# A0A804M0C2 (Chlorophyll a-b binding protein_ chloroplastic) in Zea mays

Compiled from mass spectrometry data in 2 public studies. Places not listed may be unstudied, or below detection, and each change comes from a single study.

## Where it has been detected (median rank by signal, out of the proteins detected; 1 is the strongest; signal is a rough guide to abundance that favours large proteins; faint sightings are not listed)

leaf — no. 31 of 1400 (2 studies, 7 to 55)

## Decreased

PEG osmotic stress vs control in tolerant line, in leaves of popcorn maize seedlings of the osmotic-tolerant inbred line 1824-2: 4.3-fold (n=3)
PEG osmotic stress vs control in sensitive line, in leaves of popcorn maize seedlings of the osmotic-sensitive inbred line 1877-3: 6.6-fold (n=3)